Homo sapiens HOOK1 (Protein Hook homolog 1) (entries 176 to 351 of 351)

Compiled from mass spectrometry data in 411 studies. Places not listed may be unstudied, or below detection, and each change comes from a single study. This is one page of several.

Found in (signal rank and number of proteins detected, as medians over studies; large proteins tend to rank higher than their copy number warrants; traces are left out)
* MCF10A cells | rank 3500 of 7300 (4 studies, 2900 to 4300)
* BT-549 cells | rank 2800 of 4800 (1 study)
* cervical squamous cell carcinoma cells | rank 3300 of 6300 (1 study)
* cultured cancer cells | rank 3800 of 8300 (1 study)
* dentate gyrus | rank 2900 of 4900 (1 study)
* HepG2 cells | rank 3500 of 7000 (16 studies, middle half 2700 to 4200)
* hippocampus | rank 3000 of 5000 (2 studies, 2700 to 3300)
* melanoma cells | rank 3600 of 7400 (1 study)
* cerebral cortex | rank 3200 of 5600 (1 study)
* T-REx-293 cells | rank 3600 of 7100 (2 studies, 2900 to 4300)
* EGI-1 cells | rank 3300 of 5800 (1 study)
* HEK293 Flp-In cells | rank 4000 of 8400 (1 study)
* colorectal adenoma | rank 3100 of 5200 (2 studies, 3000 to 3200)
* KMS-34 cells | rank 3000 of 4700 (1 study)
* cortical organoids | rank 3400 of 6100 (1 study)
* pancreatic tumor | rank 3900 of 8200 (2 studies, 3800 to 4100)
* naive T cells | rank 3200 of 5400 (1 study)
* stem cell-derived islets | rank 3000 of 4700 (1 study)
* Huh7 cells (Homo sapiens with Severe acute respiratory syndrome coronavirus 2) | rank 3800 of 7600 (1 study)
* Huh7 cells | rank 3800 of 7600 (7 studies, 1800 to 4900)
* 293T cells | rank 3800 of 7600 (1 study)
* MDA-MB-415 cells | rank 2800 of 4000 (1 study)
* OVSAHO cells | rank 3100 of 5000 (1 study)
* pluripotent stem cells | rank 3300 of 5600 (1 study)
* ovarian tumor | rank 3800 of 7300 (3 studies, 3500 to 4800)
* 293T cells (Homo sapiens with Severe acute respiratory syndrome coronavirus 2) | rank 3800 of 7600 (1 study)
* lung | rank 4200 of 8800 (3 studies, 2100 to 4900)
* A-498 cells | rank 3900 of 7400 (1 study)
* Huh1 cells | rank 3500 of 5900 (2 studies, 2600 to 4400)
* Panc 10.05 cells | rank 3400 of 5500 (1 study)
* iPS cells | rank 3900 of 7100 (2 studies, 3000 to 4700)
* hESC-derived organoids | rank 3900 of 7200 (1 study)
* NIH:OVCAR-3 cells | rank 3300 of 4900 (1 study)
* NCI-H2030 cells | rank 4200 of 7900 (1 study)
* foreskin fibroblasts | rank 4500 of 9000 (1 study)
* PC-3 cells | rank 4000 of 7200 (4 studies, 1800 to 6200)
* bone marrow plasma cells | rank 3700 of 5900 (1 study)
* tonsil | rank 3400 of 5000 (1 study)
* EBC-1 cells | rank 4000 of 7100 (1 study)
* perirhinal cortex | rank 3400 of 4900 (1 study)
* MFM223 and MDA-MB-231 cells | rank 4000 of 6900 (1 study)
* A549 cells | rank 4400 of 8100 (3 studies, 3600 to 5400)
* Mast97 cells | rank 4600 of 8700 (1 study)
* SH-SY5Y cells | rank 4700 of 8700 (7 studies, 3900 to 6500)
* HUVEC-CS cells | rank 3900 of 5900 (1 study)
* QBI-293 cells | rank 4200 of 7000 (1 study)
* induced hepatocytes | rank 3900 of 5900 (1 study)
* KCNR cells | rank 4700 of 8700 (1 study)
* jejunal enterocytes | rank 4000 of 6200 (1 study)
* memory T cells | rank 3800 of 5500 (1 study)
* lung adenocarcinoma cells | rank 4300 of 7100 (2 studies, 2900 to 5800)
* placenta barrier model | rank 4400 of 7000 (1 study)
* U-87 MG cells | rank 4500 of 7400 (1 study)
* OVCAR-8 cells | rank 4300 of 6600 (1 study)
* jejunal mucosa | rank 4300 of 6400 (1 study)
* MAST109 cells | rank 5000 of 8700 (1 study)
* jejunal enteroids | rank 4400 of 6700 (1 study)
* liver metastasis | rank 4600 of 7000 (1 study)
* A549 cells (Homo sapiens with Simian adenovirus Y25 with Severe acute respiratory syndrome coronavirus 2) | rank 4400 of 6400 (1 study)
* cancer cell lines | rank 4500 of 6600 (1 study)
* trophectoderm-like cells | rank 5200 of 8600 (1 study)
* iPSC-derived dopaminergic neurons | rank 5300 of 8800 (1 study)
* iPSC-derived cardiomyocytes | rank 6000 of 11000 (1 study)
* DAOY cells | rank 4800 of 7000 (1 study)
* Jurkat cells | rank 5000 of 7500 (1 study)
* D283 Med cells | rank 5700 of 9600 (1 study)
* OPM-2 cells | rank 5300 of 8100 (1 study)
* JJN-3 cells | rank 5600 of 8400 (1 study)

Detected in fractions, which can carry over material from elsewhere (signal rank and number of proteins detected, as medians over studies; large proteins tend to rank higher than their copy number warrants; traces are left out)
* seminal plasma, extracellular vesicles | rank 440 of 2200 (1 study)
* Huh7 cells, cytoplasm | rank 1200 of 5700 (1 study)

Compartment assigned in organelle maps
* cytosol | NCI-H1568 cells
* actin cytoskeleton, cytosol | HEK293 cells

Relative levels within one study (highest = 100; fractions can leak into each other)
* prostate cancer cell lines 100, endometrium cancer cell lines 80, ovary cancer cell lines 57, esophagus cancer cell lines 54, down to pleura cancer cell lines 8
* SK-BR-3 cells 100, HCC70 cells 82, HCC1937 cells 67, LCC2 cells 67, down to HCC1569 cells 27
* HCC1419 cells 100, T47D cells 96, CAL-51 cells 91, MCF7 cells 83, down to MDA-MB-157 cells 35
* HCC1937 cells 100, SUM185PE cells 94, MDA-MB-468 cells 91, HCC1599 cells 79, down to BT-549 cells 27
* hepatocytes 100
* induced pluripotent stem cells 100, embryoid bodies 41, foreskin fibroblasts 9
* embryonic stem cells 100, embryoid bodies 71, foreskin fibroblasts 43
* embryoid bodies 100, embryonic stem cells 86, foreskin fibroblasts 41
* COG-LL-356h cells 100, CCRF-SB cells 94, MOLT-16 cells 49, COG-LL-319h cells 43, down to TMD5 cells 4
* COR-L24 cells 100, TT cells 76, KYSE-270 cells 59, SU.86.86 cells 22
* HEK293T cells 100, HCT116 cells 82, U2OS cells 6, RPE1 cells 5
* Hep3B cells 100, HLE cells 96, HepG2 cells 90, PLC/PRF/5 cells 87, down to PH5CH hepatocytes 1
* MCF7 cells 100, A431 cells 96, SK-MEL-2 cells 57, NCI-H2030 cells 25
* HPAC cells 100, SW1990 cells 91, Panc 10.05 cells 74, PANC-1 cells 2
* LNCaP cells 100, HEK293 cells 38, HepG2 cells 32, MCF7 cells 23, down to K562 cells 3
* Hep3B cells 100, HLE cells 96, HepG2 cells 90, PLC/PRF/5 cells 87, down to PH5CH cells 1
* JHOC-5 cells 100, IGROV1 cells 87, CaOV3 cells 62, OVSAHO cells 41, down to SK-OV-3 cells 19

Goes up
* triple-negative breast tumor vs matched adjacent non-tumor tissue, in surgically resected breast tissue from patients with triple-negative breast cancer: 1.6× (n=9)
* SARS-CoV-2 infection (24 h) vs mock, in human Calu-3 cells: 1.8× (n=3)
* 5 µM FRB44 vs untreated, in patient-derived GNS166 glioma stem cells cultured as adherent neural stem cell cultures: 2.4× (n=4)
* 5 µM FRB56 vs untreated, in patient-derived GNS166 glioma stem cells cultured as adherent neural stem cell cultures: 2.2× (n=4)
* BRG1 knockout after 8 months vs early time point, in human HCT116 colorectal cancer cells: 1.5× (n=2)
* day 12 of HC3X differentiation vs day 0 undifferentiated, in human induced pluripotent stem cells undergoing hepatogenic differentiation: 1.7× (n=4)
* day 20 of HC3X differentiation vs day 0 undifferentiated, in human induced pluripotent stem cells undergoing hepatogenic differentiation: 1.9× (n=4)
* iPSC 201B7 vs parental dermal fibroblasts, in human induced pluripotent stem cells 201B7 vs human dermal fibroblasts HDF1388 in culture: quantified only in iPSC (n=3)
* day 17 of differentiation vs day 0, in human induced pluripotent stem cells differentiated into keratinocytes in culture: 1.9× (n=5)
* day 18 vs day 14 of differentiation, in iPSC-derived human kidney organoids, cellular fraction: quantified only in day 18 (n=3)
* lung tumor vs normal tumor-adjacent tissue, in lung tissue of non-small cell lung cancer patients: 1.5× (n=25)
* day 59 duct-like organoids vs day 13 pancreatic progenitors, in pancreatic cells differentiated in vitro from human embryonic stem cell line HUES8: 1.3× (n=3)
* long-term zinc treatment vs untreated, in human PC-3 prostate cancer cells: 2.4× (n=3)
* differentiated vs undifferentiated, wild type, in human SH-SY5Y neuroblastoma cells: quantified only in Diff WT (n=3)
* SW620 vs SW480 cells, in human SW620 colorectal adenocarcinoma cells vs human SW480 colorectal adenocarcinoma cells: 1.3× (n=3)

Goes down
* doxycycline-induced EWSR1-FLI1 knockdown vs untreated, in human A673 Ewing sarcoma cells with doxycycline-inducible EWSR1-FLI1 shRNA: 1.7× (n=3)
* prototypic OROV BeAn infection vs mock, in brain organoids derived from human induced pluripotent stem cells: 1.9× (n=3)
* inflamed Crohn's disease vs non-IBD control, in colon mucosa from surgical resections of humans: 1.7× (n=8)
* cortical organoids (IDMA medium) vs undifferentiated iPSCs, in 10-week cortical organoids differentiated from human induced pluripotent stem cells vs human induced pluripotent stem cells (UCLiOO017-A-1 line): 2.7× (n=3)
* cortical organoids (BrainPhys medium) vs undifferentiated iPSCs, in 10-week cortical organoids differentiated from human induced pluripotent stem cells vs human induced pluripotent stem cells (UCLiOO017-A-1 line): 2.7× (n=3)
* embryoid bodies vs iPSCs, in embryoid bodies differentiated from human hi12 iPSCs vs human hi12 induced pluripotent stem cells: 2.5× (n=3)
* embryoid body differentiation vs undifferentiated stem cells, in embryoid bodies differentiated from human H9 embryonic stem cells vs human H9 embryonic stem cells: 1.4× (n=3)
* polychromatophilic stage vs late basophilic stage, in FACS-sorted erythroid cells from in vitro differentiation of human CD34+ hematopoietic stem and progenitor cells: 2.8× (n=4)
* non-peripartum cardiomyopathy vs healthy donors, in left ventricular myocardium of adult women: 1.7× (n=4)
* MRPS27 knockout vs wild type, in human HEK293 cells: 1.6× (n=4)
* hypoxia (1% O2, 1 week) vs normoxia (21% O2), in human HEK293 wild-type cells: 1.5× (n=3)
* Ngn2-induced neurons (18 days) vs hiPSCs, in human hiPSC-derived Ngn2-induced neurons vs human hiPSCs: 3.2× (n=2)
* day 2 vs day 0 of neuronal differentiation, in H9 human embryonic stem cells differentiating into induced neurons by NGN2 induction: 1.5× (n=2)
* day 4 vs day 0 of neuronal differentiation, in H9 human embryonic stem cells differentiating into induced neurons by NGN2 induction: 2.6× (n=2)
* day 6 vs day 0 of neuronal differentiation, in H9 human embryonic stem cells differentiating into induced neurons by NGN2 induction: 5.2× (n=2)
* day 8 vs day 0 of neuronal differentiation, in H9 human embryonic stem cells differentiating into induced neurons by NGN2 induction: 7.4× (n=2); this study has 2 more such comparisons
* day 40 neurons vs undifferentiated iPSCs, in human iPSC-derived NGN2-induced glial-free excitatory neurons (igNeurons) differentiated from iPSCs: 1.8× (n=3)
* day 7 of neuronal induction vs undifferentiated iPSCs, in human iPSC-derived cells carrying doxycycline-inducible NGN2, cultured feeder-free: quantified only in iPSC (n=3)
* day 14 of neuronal induction vs undifferentiated iPSCs, in human iPSC-derived cells carrying doxycycline-inducible NGN2, cultured feeder-free: 5.3× (n=3)
* iPSC-derived endothelial cells (day 21) vs undifferentiated iPSCs, in human iPSC-derived endothelial cells vs human induced pluripotent stem cells: quantified only in iPSC (n=3)
* day 3 of neuronal differentiation vs undifferentiated iPSCs, in human KOLF2.1J iPSCs differentiated into neurons in culture: 7.9× (n=5)
* day 7 of neuronal differentiation vs undifferentiated iPSCs, in human KOLF2.1J iPSCs differentiated into neurons in culture: 2.6× (n=5)
* day 10 of neuronal differentiation vs undifferentiated iPSCs, in human KOLF2.1J iPSCs differentiated into neurons in culture: 8× (n=5)
* day 14 of neuronal differentiation vs undifferentiated iPSCs, in human KOLF2.1J iPSCs differentiated into neurons in culture: 4.2× (n=5); this study has 2 more such comparisons
* day 1 vs day 0 of doxycycline-induced NGN3 differentiation, in human NGN3-inducible iPSC-derived neurons (NGN3m line) differentiated in culture: 1.7× (n=3)
* day 5 vs day 0 of doxycycline-induced NGN3 differentiation, in human NGN3-inducible iPSC-derived neurons (NGN3m line) differentiated in culture: quantified only in Day 0 (n=3)
* day 4 of differentiation vs day 0 iPSCs, in human Ff-I01 iPSCs differentiated into hepatocyte-like cells in 2D culture: 3.9× (n=2)
* day 7 of differentiation vs day 0 iPSCs, in human Ff-I01 iPSCs differentiated into hepatocyte-like cells in 2D culture: 5.1× (n=3)
* day 9 of differentiation vs day 0 iPSCs, in human Ff-I01 iPSCs differentiated into hepatocyte-like cells in 2D culture: 3.1× (n=3)
* day 11 of differentiation vs day 0 iPSCs, in human Ff-I01 iPSCs differentiated into hepatocyte-like cells in 2D culture: 2.9× (n=3); this study has 2 more such comparisons
* chronic BRAF-inhibitor resistant vs parental, both DMSO-treated, in human K029A melanoma cells: 27× (n=3)
* hepatocellular carcinoma tumor vs adjacent non-tumorous liver, in immune cell-depleted cell pellets (tumor, hepatocyte and stromal cells) from liver tissue of patients with hepatocellular carcinoma: 2.1× (n=29)
* TGF-β1 (10 days) vs untreated, in human MCF10A cells: 1.9× (n=2)
* dexamethasone plus spironolactone 10 µM vs solvent control, in human MM1.S multiple myeloma cells: 1.5× (n=4)
* doxycycline-induced CDS2 knockout vs DMSO vehicle, in human OMM2.5 uveal melanoma cells expressing Cas9 with a doxycycline-inducible CDS2 sgRNA: 1.4× (n=3)
* 500 nM brequinar (7 days) vs DMSO, in human PaTu-8902 pancreatic cancer cells: 1.6× (n=3)
* 5 uM brequinar (7 days) vs DMSO, in human PaTu-8902 pancreatic cancer cells: 1.6× (n=3)
* PC3 prostate cancer cells vs benign RWPE-1 cells, both in MEM, in human PC3 prostate cancer cells vs human RWPE-1 benign prostate epithelial cells: 1.9× (n=3)
* doxycycline-induced EWSR1-FLI1 knockdown vs untreated, in human RD-ES Ewing sarcoma cells with doxycycline-inducible EWSR1-FLI1 shRNA: 1.7× (n=3)
* 4 days vs 0 min of differentiation, in human pluripotent stem cells differentiating into cerebral organoids: 1.4× (n=4)
* 8 days vs 0 min of differentiation, in human pluripotent stem cells differentiating into cerebral organoids: 1.3× (n=4)
* SW620 (lymph node metastasis-derived) vs SW480 (primary tumour-derived), in single-cell-derived spheroids of human SW620 colorectal cancer cells vs single-cell-derived spheroids of human SW480 colorectal cancer cells: 3.4× (n=11)

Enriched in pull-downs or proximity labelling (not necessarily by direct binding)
* RAF1 catalytic domain-TurboID vs GFP-TurboID, both serum starved for 20 h, in streptavidin pull-downs of biotinylated proteins from human cells with doxycycline-inducible TurboID fusions: 2× (n=3)
* BirA-ADAR1 p150 EAA mutant vs BirA-GFP, both poly(I:C) treated, in BioID proximity-labeling pull-downs from human Flp-In T-REx 293 cells: quantified only in p150 EAA poly(I:C) (n=3)
* anti-Protrudin immunoprecipitation vs no-antibody control, in immunoprecipitates from DSP-crosslinked human HCT116 cells: 5.6× (n=3)
* APEX2-CFTR WT pull-down vs non-transfected cells, in streptavidin pull-downs of biotinylated proteins from human HEK293 cells: quantified only in APEX2-CFTR WT (n=3)
* GFP-TRIB2 pull-down vs GFP alone, in anti-GFP pull-downs from human HEK293T cells transiently expressing GFP-fusion proteins: 3.3× (n=3)
* PSMC2-BirA* pull-down vs BirA* alone, in streptavidin pull-downs from human HEK293T (Flp-In T-REx 293) cells with tetracycline-induced expression of the biotin ligase BirA*, grown with biotin: 3.8× (n=4)
* APEX2-HspB2 with equimolar HspB3 vs APEX2-NLS control, in streptavidin pull-downs of biotinylated proteins from human HEK293T cells: quantified only in HspB2 + HspB3 equimolar (n=2)
* PXN N-terminal proteoform pull-down vs eDHFR control, in Virotrap particle anti-FLAG pull-downs from human HEK293T cells: quantified only in PXN proteoform (n=3)
* BioID1-LRRK2 pull-down vs BioID1 tag alone, in BioID1 streptavidin pull-downs from human HEK293T cells: 4.8× (n=8)
* BioID2-LRRK2 pull-down vs BioID2 tag alone, in BioID2 streptavidin pull-downs from human HEK293T cells: 16× (n=9)
* miniTurbo-LRRK2 pull-down vs miniTurbo tag alone, in miniTurbo streptavidin pull-downs from human HEK293T cells: 2.9× (n=8)
* NUDT5-3xFlag pull-down vs untagged control pull-down, in anti-FLAG pull-downs from human HEK293T cells: 2.3× (n=3, technical repeats)
* NUDT5 Y74F-3xFlag pull-down vs untagged control pull-down, in anti-FLAG pull-downs from human HEK293T cells: 2.4× (n=3, technical repeats)

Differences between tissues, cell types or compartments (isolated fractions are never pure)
* nucleus vs cytosol, resting cells, in Homo sapiens CD4+ T cells: 3.1× lower (n=3)
* membrane/organelle fraction vs cytosol, resting cells, in Homo sapiens CD4+ T cells: 2.8× lower (n=3)
* fibroblasts vs iPSCs, in Homo sapiens: 11× lower (n=3)
* foreskin fibroblasts vs H9 embryonic stem cells, in Homo sapiens: 2.3× lower (n=3)
* foreskin fibroblasts vs HS980 embryonic stem cells, in Homo sapiens: 2.1× lower (n=3)
* HCT116 vs HCT15 cells, both with BSA vehicle, in Homo sapiens: 1.7× lower (n=6)
* hepatic stellate cells vs hepatocytes, in Homo sapiens: quantified only in Hepatocytes (n=3)
* HepG2 cells vs PH5CH hepatocytes, in Homo sapiens: 76× higher (n=3)
* HLE cells vs PH5CH hepatocytes, in Homo sapiens: 63× higher (n=3)
* HT-29 cells vs iPSCs, in Homo sapiens: 1.7× higher (n=3)
* hiPS cells vs HEK293 cells, both carrying inducible KRAB-dCas9, in Homo sapiens: 21× higher (n=3)
* KURAMOCHI vs CAOV3 cells, in Homo sapiens: 2.3× lower (n=6)
* liver sinusoidal endothelial cells vs hepatocytes, in Homo sapiens: quantified only in Hepatocytes (n=3)

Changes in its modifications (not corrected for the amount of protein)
* S167 phosphorylation (Q9UJC3): 10% serum (10 min) vs untreated, in human DLD-1 cells: 2.3× lower (n=4)
* S235 phosphorylation (Q9UJC3): cisplatin for 24 h vs untreated, V5 control cells, in human OVCAR5 ovarian cancer cells: quantified only in V5 untreated (n=4)
* S235 phosphorylation (Q9UJC3): LB-100 (4 µM, 12 h) vs untreated, in human SW-480 colorectal adenocarcinoma cells: 2× higher (n=4)
* S450 phosphorylation (Q9UJC3): 10% serum (10 min) vs untreated, in human DLD-1 cells: 1.7× lower (n=4)